## PF3D7_0719700 (40S ribosomal protein S10, putative), Plasmodium falciparum

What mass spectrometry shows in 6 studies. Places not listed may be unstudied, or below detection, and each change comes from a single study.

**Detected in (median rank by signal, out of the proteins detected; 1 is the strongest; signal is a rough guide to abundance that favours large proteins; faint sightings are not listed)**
cultured cells — no. 93 of 3800 (2 studies, 29 to 160)
asexual blood stage (Plasmodium falciparum with Homo sapiens) — no. 160 of 5900 (1 study)
gametocytes — no. 210 of 4300 (1 study)
stage V gametocytes — no. 320 of 2300 (1 study)
cultured cells (Plasmodium falciparum with Homo sapiens) — no. 1200 of 2500 (1 study)

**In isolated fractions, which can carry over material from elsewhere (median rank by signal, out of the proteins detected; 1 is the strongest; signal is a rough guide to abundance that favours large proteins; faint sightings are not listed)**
gametocytes, 45-60% sucrose fraction — no. 200 of 1700 (1 study)
gametocytes, 35-45% sucrose fraction — no. 300 of 1700 (1 study)
gametocytes, 25-35% sucrose fraction — no. 460 of 1600 (1 study)